**Sus scrofa C12H17orf49 chromatin complexes subunit BAP18 isoform X2**

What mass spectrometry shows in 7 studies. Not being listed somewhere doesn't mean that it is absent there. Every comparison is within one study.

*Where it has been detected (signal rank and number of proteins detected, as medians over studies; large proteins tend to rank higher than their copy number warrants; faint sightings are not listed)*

- lung: #2100 of 4600 (1 study)
- airway leukocytes: #1500 of 2400 (1 study)
- pancreas: #2500 of 6000 (1 study)
- liver: #2600 of 5600 (1 study)
- lung lower lobe: #2100 of 3200 (1 study)
- lung: #2500 of 4200 (2 studies, 1200 to 3900)
- duodenum: #2400 of 3500 (1 study)